CTHT_0024040 (Thiamine biosynthetic bifunctional enzyme-like protein) in Chaetomium thermophilum [G0S545]

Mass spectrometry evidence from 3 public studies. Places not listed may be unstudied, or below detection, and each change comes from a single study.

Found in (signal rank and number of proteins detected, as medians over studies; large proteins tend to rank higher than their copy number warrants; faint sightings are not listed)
  mycelium  #820 of 3700 (1 study)
  cultured cells  #1400 of 5000 (1 study)

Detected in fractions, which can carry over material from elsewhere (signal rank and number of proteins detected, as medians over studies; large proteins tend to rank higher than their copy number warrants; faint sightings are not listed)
  cultured cells, high-molecular-weight SEC fractions  #470 of 3000 (1 study)